## Mcmbp – Mini-chromosome maintenance complex-binding protein, Rattus norvegicus

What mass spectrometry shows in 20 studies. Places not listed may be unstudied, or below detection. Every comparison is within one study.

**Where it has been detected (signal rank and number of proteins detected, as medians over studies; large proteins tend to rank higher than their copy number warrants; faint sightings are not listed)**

  heart primordium [rank 1300 of 7200 (1 study)]
  primitive heart tube [rank 1400 of 7100 (1 study)]
  thymus [rank 1300 of 3800 (1 study)]
  RCS cells [rank 1300 of 3400 (1 study)]
  INS-1 cells [rank 1700 of 5000 (1 study)]
  INS-1 832/13 cells [rank 1400 of 3200 (1 study)]
  PC12 cells [rank 1600 of 3600 (3 studies, 900 to 2100)]
  INS-1E cells [rank 2200 of 6300 (2 studies, 1500 to 2800)]
  R28 cells [rank 1900 of 4200 (1 study)]
  Sertoli cells [rank 1900 of 4400 (1 study)]
  cultured neuronal cells [rank 3000 of 6300 (1 study)]
  astrocytes [rank 2300 of 3700 (1 study)]
  hippocampus [rank 4200 of 8500 (2 studies, 3200 to 5300)]
  neurointermediate lobe of pituitary [rank 4200 of 7000 (1 study)]
  spinal cord [rank 4800 of 7100 (1 study)]

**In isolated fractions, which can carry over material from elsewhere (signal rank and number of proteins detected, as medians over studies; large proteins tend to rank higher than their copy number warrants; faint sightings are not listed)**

  INS-1E cells, cytoplasm [rank 1700 of 6800 (1 study)]

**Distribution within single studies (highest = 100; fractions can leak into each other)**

  fractions of INS-1E cells: cytoplasm 100, whole 54, nucleus 8, membranes 7

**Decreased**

  angiotumoroid (tumor cells plus microvascular fragments) vs tumor cell spheroid, in angiotumoroids of primary rat breast tumor cells co-cultured with adipose-derived microvascular fragments in low-attachment culture vs spheroids of primary rat breast tumor cells grown in low-attachment culture: 2.5x (n=4)
  thapsigargin 200 nM (24 h) vs untreated, in rat INS-1E insulinoma cells: 1.4x (n=2)

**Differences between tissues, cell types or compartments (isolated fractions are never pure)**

  membrane fraction vs total lysate, in Rattus norvegicus INS-1E cells: 8.5x lower (n=3)
  nucleus vs total lysate, in Rattus norvegicus INS-1E cells: 7.1x lower (n=3)